== Protein abundance in non-failing human left ventricular myocardium [1-220 of 3088] ==

Left ventricular heart muscle from adult human hearts that were not failing was homogenized in urea, digested with trypsin and analysed by label-free data-independent acquisition. These hearts served as the reference group in a larger study of tissue from patients with advanced heart failure taken at transplantation or assist device implantation.

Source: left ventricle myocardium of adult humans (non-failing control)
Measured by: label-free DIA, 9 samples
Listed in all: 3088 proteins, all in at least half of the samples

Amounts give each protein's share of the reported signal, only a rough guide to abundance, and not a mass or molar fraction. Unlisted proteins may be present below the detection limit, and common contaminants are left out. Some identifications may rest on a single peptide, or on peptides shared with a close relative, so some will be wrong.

rank,gene,protein_id,name,abundance (%)
1,MYH7,P12883,Myosin-7,6.2
2,ACTG2/ACTA1,P63267,"Actin, gamma-enteric smooth muscle",6
3,ACTB/ACTG2/ACTA1,P60709,"Actin, cytoplasmic 1",4.9
4,MYL3,P08590,Myosin light chain 3,3.7
5,MB,P02144,Myoglobin,2.9
6,TPM3/TPM2/TPM1/…,P06753,Tropomyosin alpha-3 chain,2
7,MYL2,P10916,"Myosin regulatory light chain 2, ventricular/cardiac muscle isoform",1.8
8,MYH3/MYH1/MYH7/…,P11055,Myosin-3,1.6
9,TPM2/TPM1,P07951,Tropomyosin beta chain,1.5
10,SLC25A4,P12235,ADP/ATP translocase 1,1.3
11,CKMT1A/CKMT2,P12532,"Creatine kinase U-type, mitochondrial",1.1
12,TNNC1,P63316,"Troponin C, slow skeletal and cardiac muscles",1.1
13,TNNT2,P45379,"Troponin T, cardiac muscle",1.1
14,GAPDH,P04406,Glyceraldehyde-3-phosphate dehydrogenase,1.1
15,CKMT2,P17540,"Creatine kinase S-type, mitochondrial",1
16,ATP5F1B,P06576,"ATP synthase F(1) complex subunit beta, mitochondrial",1
17,TPM1,P09493,Tropomyosin alpha-1 chain,0.96
18,TNNI3,P19429,"Troponin I, cardiac muscle",0.95
19,ATP5F1A,P25705,"ATP synthase F(1) complex subunit alpha, mitochondrial",0.95
20,DES,P17661,Desmin,0.87
21,CKM,P06732,Creatine kinase M-type,0.87
22,MDH1,P40925,"Malate dehydrogenase, cytoplasmic",0.78
23,TPM4,A0A2R8YHD2,Tropomyosin 4,0.73
24,FABP3,P05413,"Fatty acid-binding protein, heart",0.69
25,MDH2,P40926,"Malate dehydrogenase, mitochondrial",0.66
26,MYBPC3,Q14896,"Myosin-binding protein C, cardiac-type",0.64
27,ACTN2,P35609,Alpha-actinin-2,0.64
28,CRYAB,P02511,Alpha-crystallin B chain,0.58
29,HSPB1,P04792,Heat shock protein beta-1,0.58
30,MYH1/MYH7/MYH6/…,P12882,Myosin-1,0.57
31,ACTA1,P68133,"Actin, alpha skeletal muscle",0.55
32,LDHB,P07195,L-lactate dehydrogenase B chain,0.54
33,ALDOA,P04075,Fructose-bisphosphate aldolase A,0.49
34,MYL1/MYL3,P05976,"Myosin light chain 1/3, skeletal muscle isoform",0.48
35,ACTN4/ACTN1/ACTN2/…,O43707,Alpha-actinin-4,0.47
36,PGAM2/PGAM1,P15259,Phosphoglycerate mutase 2,0.46
37,MT-CO2,P00403,Cytochrome c oxidase subunit 2,0.45
38,VIM/DES,P08670,Vimentin,0.43
39,LDB3,O75112,LIM domain-binding protein 3,0.42
40,SLC25A5/SLC25A4/SLC25A6/…,P05141,ADP/ATP translocase 2,0.41
41,IDH2,P48735,"Isocitrate dehydrogenase [NADP], mitochondrial",0.41
42,CSRP3,P50461,Cysteine and glycine-rich protein 3,0.39
43,SLC25A3,Q00325,Solute carrier family 25 member 3,0.38
44,H2BK1,A0A2R8Y619,Histone H2B type 2-K1,0.37
45,COX6B1,P14854,Cytochrome c oxidase subunit 6B1,0.36
46,H2AC4/H2AZ1/H2AC20/…,P04908,Histone H2A type 1-B/E,0.36
47,ACTN1/ACTN2,P12814,Alpha-actinin-1,0.33
48,NDUFV2,P19404,"NADH dehydrogenase [ubiquinone] flavoprotein 2, mitochondrial",0.3
49,LDHA/LDHB,P00338,L-lactate dehydrogenase A chain,0.29
50,CS,O75390,"Citrate synthase, mitochondrial",0.28
51,UQCRH,P07919,"Cytochrome b-c1 complex subunit 6, mitochondrial",0.27
52,H4C1,P62805,Histone H4,0.27
53,COX5B,P10606,"Cytochrome c oxidase subunit 5B, mitochondrial",0.25
54,ETFB,P38117,Electron transfer flavoprotein subunit beta,0.25
55,ACO2,Q99798,"Aconitate hydratase, mitochondrial",0.25
56,TUBA1C,Q9BQE3,Tubulin alpha-1C chain,0.24
57,MYH6,P13533,Myosin-6,0.24
58,ACAT1,P24752,"Acetyl-CoA acetyltransferase, mitochondrial",0.23
59,EEF1A2,Q05639,Elongation factor 1-alpha 2,0.23
60,COX5A,P20674,"Cytochrome c oxidase subunit 5A, mitochondrial",0.22
61,PRDX3,P30048,"Thioredoxin-dependent peroxide reductase, mitochondrial",0.22
62,ATP5PO,P48047,"ATP synthase peripheral stalk subunit OSCP, mitochondrial",0.21
63,CTSD,P07339,Cathepsin D,0.21
64,DECR1,Q16698,"2,4-dienoyl-CoA reductase [(3E)-enoyl-CoA-producing], mitochondrial",0.2
65,TUBA4A/TUBA1C/TUBA8,P68366,Tubulin alpha-4A chain,0.2
66,COX4I1,P13073,"Cytochrome c oxidase subunit 4 isoform 1, mitochondrial",0.2
67,GOT2,P00505,"Aspartate aminotransferase, mitochondrial",0.19
68,ENO1/ENO2/ENO3,P06733,Alpha-enolase,0.18
69,ATP5MG,O75964,"ATP synthase F(0) complex subunit g, mitochondrial",0.18
70,MYOZ2,Q9NPC6,Myozenin-2,0.18
71,ETFA,P13804,"Electron transfer flavoprotein subunit alpha, mitochondrial",0.18
72,TUBB4A/TUBB/TUBB4B/…,P04350,Tubulin beta-4A chain,0.18
73,FHL2,Q14192,Four and a half LIM domains protein 2,0.18
74,ATP5F1C,P36542,"ATP synthase F(1) complex subunit gamma, mitochondrial",0.18
75,FLNC,Q14315,Filamin-C,0.17
76,HSPA8,P11142,Heat shock cognate 71 kDa protein,0.17
77,NDUFS1,P28331,"NADH-ubiquinone oxidoreductase 75 kDa subunit, mitochondrial",0.17
78,ATP5MF,P56134,"ATP synthase F(0) complex subunit f, mitochondrial",0.17
79,HSPE1,P61604,"10 kDa heat shock protein, mitochondrial",0.16
80,NEFL/NEFM/VIM/…,P07196,Neurofilament light polypeptide,0.16
81,TTN,Q8WZ42,Titin,0.16
82,PDHB,P11177,"Pyruvate dehydrogenase E1 component subunit beta, mitochondrial",0.16
83,CYCS,P99999,Cytochrome c,0.16
84,PDLIM5,Q96HC4,PDZ and LIM domain protein 5,0.16
85,UQCRC2,P22695,"Cytochrome b-c1 complex subunit 2, mitochondrial",0.16
86,HADHA,P40939,"Trifunctional enzyme subunit alpha, mitochondrial",0.15
87,UQCRC1,P31930,"Cytochrome b-c1 complex subunit 1, mitochondrial",0.15
88,PRDX2,P32119,Peroxiredoxin-2,0.14
89,AK1,P00568,Adenylate kinase isoenzyme 1,0.14
90,PKM/PKLR,P14618,Pyruvate kinase PKM,0.14
91,CKB,P12277,Creatine kinase B-type,0.14
92,PGK1,P00558,Phosphoglycerate kinase 1,0.14
93,TUFM,P49411,"Elongation factor Tu, mitochondrial",0.14
94,ALDOC,P09972,Fructose-bisphosphate aldolase C,0.14
95,FH,P07954,"Fumarate hydratase, mitochondrial",0.14
96,UQCRB,P14927,Cytochrome b-c1 complex subunit 7,0.14
97,ECH1,Q13011,"Delta(3,5)-Delta(2,4)-dienoyl-CoA isomerase, mitochondrial",0.13
98,MYOM2,P54296,Myomesin-2,0.13
99,DLD,P09622,"Dihydrolipoyl dehydrogenase, mitochondrial",0.13
100,ATP5PF,P18859,"ATP synthase peripheral stalk subunit F6, mitochondrial",0.13
101,UQCRFS1,P47985,"Cytochrome b-c1 complex subunit Rieske, mitochondrial",0.13
102,MYOM1,P52179,Myomesin-1,0.13
103,COX7A2,P14406,"Cytochrome c oxidase subunit 7A2, mitochondrial",0.13
104,ACADVL,P49748,"Very long-chain specific acyl-CoA dehydrogenase, mitochondrial",0.12
105,TUBB/TUBB4B/TUBB3/…,P07437,Tubulin beta chain,0.12
106,NDUFA4,O00483,Cytochrome c oxidase subunit NDUFA4,0.12
107,MYOM3,Q5VTT5,Myomesin-3,0.12
108,DLST,P36957,"Dihydrolipoyllysine-residue succinyltransferase component of 2-oxoglutarate dehydrogenase complex, mitochondrial",0.12
109,NDUFA9,Q16795,"NADH dehydrogenase [ubiquinone] 1 alpha subcomplex subunit 9, mitochondrial",0.12
110,HADHB,P55084,"Trifunctional enzyme subunit beta, mitochondrial",0.12
111,GOT1,P17174,"Aspartate aminotransferase, cytoplasmic",0.12
112,PGM1,P36871,Phosphoglucomutase-1,0.11
113,HADH,Q16836,"Hydroxyacyl-coenzyme A dehydrogenase, mitochondrial",0.11
114,PARK7,Q99497,Parkinson disease protein 7,0.11
115,TPI1,P60174,Triosephosphate isomerase,0.11
116,OXCT1,P55809,"Succinyl-CoA:3-ketoacid coenzyme A transferase 1, mitochondrial",0.11
117,HBB,P68871,Hemoglobin subunit beta,0.11
118,ACADM,P11310,"Medium-chain specific acyl-CoA dehydrogenase, mitochondrial",0.1
119,FHL1,Q13642,Four and a half LIM domains protein 1,0.1
120,COX7A1,P24310,"Cytochrome c oxidase subunit 7A1, mitochondrial",0.1
121,PRDX6,P30041,Peroxiredoxin-6,0.1
122,SOD2,P04179,"Superoxide dismutase [Mn], mitochondrial",0.1
123,PEBP1,P30086,Phosphatidylethanolamine-binding protein 1,0.1
124,NNT,Q13423,"NAD(P) transhydrogenase, mitochondrial",0.098
125,S100A1,P23297,Protein S100-A1,0.098
126,NDUFA13,Q9P0J0,NADH dehydrogenase [ubiquinone] 1 alpha subcomplex subunit 13,0.096
127,ADPRHL1,Q8NDY3,Inactive ADP-ribosyltransferase ARH2,0.095
128,ATP2A2,P16615,Sarcoplasmic/endoplasmic reticulum calcium ATPase 2,0.094
129,ENO3,P13929,Beta-enolase,0.094
130,GPI,P06744,Glucose-6-phosphate isomerase,0.093
131,ATP5F1D,P30049,"ATP synthase F(1) complex subunit delta, mitochondrial",0.093
132,GATD3,P0DPI2,"Glutamine amidotransferase-like class 1 domain-containing protein 3, mitochondrial",0.091
133,CYC1,P08574,"Cytochrome c1, heme protein, mitochondrial",0.09
134,LGALS1,P09382,Galectin-1,0.09
135,SDHB,P21912,"Succinate dehydrogenase [ubiquinone] iron-sulfur subunit, mitochondrial",0.09
136,ACAA2,P42765,"3-ketoacyl-CoA thiolase, mitochondrial",0.089
137,OGDH,Q02218,2-oxoglutarate dehydrogenase complex component E1,0.089
138,SORBS2,O94875,Sorbin and SH3 domain-containing protein 2,0.088
139,PPIA,P62937,Peptidyl-prolyl cis-trans isomerase A,0.086
140,EZR/MSN/RDX,P15311,Ezrin,0.085
141,HSPB6,O14558,Heat shock protein beta-6,0.085
142,HSPA9,P38646,"Stress-70 protein, mitochondrial",0.085
143,CASQ2,O14958,Calsequestrin-2,0.084
144,SUCLG1,P53597,"Succinate--CoA ligase [ADP/GDP-forming] subunit alpha, mitochondrial",0.083
145,COX6C,P09669,Cytochrome c oxidase subunit 6C,0.083
146,SRL,Q86TD4,Sarcalumenin,0.08
147,HSPA1L,P34931,Heat shock 70 kDa protein 1-like,0.079
148,HSPB7,Q9UBY9,Heat shock protein beta-7,0.079
149,HSPD1,P10809,"60 kDa heat shock protein, mitochondrial",0.078
150,ATP5PB,P24539,"ATP synthase peripheral stalk subunit b, mitochondrial",0.078
151,IDH1/IDH2,O75874,Isocitrate dehydrogenase [NADP] cytoplasmic,0.078
152,NDUFS3,O75489,"NADH dehydrogenase [ubiquinone] iron-sulfur protein 3, mitochondrial",0.078
153,VDAC1,P21796,Non-selective voltage-gated ion channel VDAC1,0.077
154,ACOT2/ACOT1,P49753,"Acyl-coenzyme A thioesterase 2, mitochondrial",0.077
155,ECHS1,P30084,"Enoyl-CoA hydratase, mitochondrial",0.076
156,GSTP1,P09211,Glutathione S-transferase P,0.075
157,H1-4,P10412,Histone H1.4,0.075
158,YWHAQ/YWHAB/YWHAG/…,P27348,14-3-3 protein theta,0.074
159,ATP5PD,O75947,"ATP synthase peripheral stalk subunit d, mitochondrial",0.074
160,MYL6,P60660,Myosin light polypeptide 6,0.071
161,NDUFB4,O95168,NADH dehydrogenase [ubiquinone] 1 beta subcomplex subunit 4,0.071
162,HSP90B1,P14625,Endoplasmin,0.071
163,MYL4,P12829,Myosin light chain 4,0.071
164,HBA1,P69905,Hemoglobin subunit alpha,0.069
165,AIFM1,O95831,"Apoptosis-inducing factor 1, mitochondrial",0.069
166,VCL,P18206,Vinculin,0.068
167,ECI1,P42126,"Enoyl-CoA delta isomerase 1, mitochondrial",0.068
168,NDUFA5,Q16718,NADH dehydrogenase [ubiquinone] 1 alpha subcomplex subunit 5,0.067
169,NDUFB10,O96000,NADH dehydrogenase [ubiquinone] 1 beta subcomplex subunit 10,0.067
170,PDHA1,P08559,"Pyruvate dehydrogenase E1 component subunit alpha, somatic form, mitochondrial",0.066
171,NDUFV1,P49821,"NADH dehydrogenase [ubiquinone] flavoprotein 1, mitochondrial",0.065
172,TCAP,O15273,Telethonin,0.065
173,CFL1/CFL2,P23528,Cofilin-1,0.065
174,HPX,P02790,Hemopexin,0.064
175,NDUFA8,P51970,NADH dehydrogenase [ubiquinone] 1 alpha subcomplex subunit 8,0.064
176,PRDX5,P30044,"Peroxiredoxin-5, mitochondrial",0.063
177,PFKM/PFKL/PFKP,P08237,"ATP-dependent 6-phosphofructokinase, muscle type",0.063
178,MYL5,Q02045,Myosin light chain 5,0.062
179,PYGB,P11216,"Glycogen phosphorylase, brain form",0.062
180,GSTO1,P78417,Glutathione S-transferase omega-1,0.062
181,DLAT,P10515,"Dihydrolipoyllysine-residue acetyltransferase component of pyruvate dehydrogenase complex, mitochondrial",0.062
182,ATP5ME,P56385,"ATP synthase F(0) complex subunit e, mitochondrial",0.062
183,HSPA6,P17066,Heat shock 70 kDa protein 6,0.06
184,IMMT,Q16891,MICOS complex subunit MIC60,0.059
185,HSP90AA1/HSP90AB1/HSP90AA2P/…,P07900,Heat shock protein HSP 90-alpha,0.057
186,PYGL/PYGB/PYGM,P06737,"Glycogen phosphorylase, liver form",0.057
187,IGHG1,P01857,Immunoglobulin heavy constant gamma 1,0.056
188,VDAC2,P45880,Non-selective voltage-gated ion channel VDAC2,0.055
189,ACOT1,Q86TX2,Acyl-coenzyme A thioesterase 1,0.054
190,NDUFA10,O95299,"NADH dehydrogenase [ubiquinone] 1 alpha subcomplex subunit 10, mitochondrial",0.054
191,NDUFB8,O95169,"NADH dehydrogenase [ubiquinone] 1 beta subcomplex subunit 8, mitochondrial",0.053
192,UQCRQ,O14949,Cytochrome b-c1 complex subunit 8,0.052
193,HSDL2,Q6YN16,Hydroxysteroid dehydrogenase-like protein 2,0.051
194,ORM1/ORM2,P02763,Alpha-1-acid glycoprotein 1,0.051
195,ACSL1,P33121,Long-chain-fatty-acid--CoA ligase 1,0.051
196,HSPA5/HSPA8/HSPA1L/…,P11021,Endoplasmic reticulum chaperone BiP,0.051
197,HSP90AB1,P08238,Heat shock protein HSP 90-beta,0.051
198,ANXA2,P07355,Annexin A2,0.051
199,HSD17B10,Q99714,3-hydroxyacyl-CoA dehydrogenase type-2,0.05
200,HK1,P19367,Hexokinase-1,0.05
201,TGM2,P21980,Protein-glutamine gamma-glutamyltransferase 2,0.05
202,PHB1,P35232,Prohibitin 1,0.05
203,MGST3,O14880,"Glutathione S-transferase 3, mitochondrial",0.05
204,ATP5F1E,P56381,"ATP synthase F(1) complex subunit epsilon, mitochondrial",0.05
205,H3-7,Q5TEC6,Histone H3-7,0.049
206,CDH2,P19022,Cadherin-2,0.047
207,ALDH2,P05091,"Aldehyde dehydrogenase, mitochondrial",0.047
208,TF,P02787,Serotransferrin,0.047
209,SUCLA2,Q9P2R7,"Succinate--CoA ligase [ADP-forming] subunit beta, mitochondrial",0.047
210,DSP,P15924,Desmoplakin,0.046
211,ANXA6,P08133,Annexin A6,0.045
212,PGAM1,P18669,Phosphoglycerate mutase 1,0.045
213,PDLIM1,O00151,PDZ and LIM domain protein 1,0.045
214,SMPX,Q9UHP9,Small muscular protein,0.044
215,HSPA1A/HSPA1B,P0DMV8,Heat shock 70 kDa protein 1A,0.044
216,SOD1,P00441,Superoxide dismutase [Cu-Zn],0.044
217,PDLIM3,Q53GG5,PDZ and LIM domain protein 3,0.044
218,HIBADH,P31937,"3-hydroxyisobutyrate dehydrogenase, mitochondrial",0.043
219,SERPINB6,P35237,Serpin B6,0.043
220,NIPSNAP2,O75323,Protein NipSnap homolog 2,0.043

The most abundant proteins are the contractile machinery of the ventricular cardiomyocyte, including β-myosin heavy chain (MYH7), ventricular myosin light chains, cardiac troponins and tropomyosins, together with myoglobin, creatine kinases and mitochondrial ATP synthase and ADP/ATP translocase. Several actin and myosin entries are groups of closely related isoforms that share peptides, so the first-named gene is not necessarily the one expressed.